ZMO1135 Peptidase U62 modulator of DNA gyrase, Zymomonas mobilis

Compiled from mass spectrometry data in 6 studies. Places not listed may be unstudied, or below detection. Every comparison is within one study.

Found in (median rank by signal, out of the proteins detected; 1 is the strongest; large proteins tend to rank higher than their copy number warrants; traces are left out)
- cultured cells — rank 350 of 1500 (6 studies, 240 to 580)

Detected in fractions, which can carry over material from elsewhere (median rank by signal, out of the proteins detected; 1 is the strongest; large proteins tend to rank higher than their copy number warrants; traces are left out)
- cultured cells, culture medium — rank 350 of 1200 (1 study)

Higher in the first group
- 100% hydrolysate vs minimal medium, in Zymomonas mobilis ZM4 cultures grown anaerobically: 1.9× (n=3)
- 0.6 M ethanol vs untreated minimal medium, in Zymomonas mobilis ZM4 cultures grown anaerobically: 1.6× (n=3)
- 0.8 M ethanol vs untreated minimal medium, in Zymomonas mobilis ZM4 cultures grown anaerobically: 1.8× (n=3)

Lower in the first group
- cellobiose-adapted growth vs glucose growth, in extracellular fraction (culture supernatant) of Zymomonas mobilis ZM4 expressing Caulobacter crescentus glycosyl hydrolase GH3: 1.5× (n=3)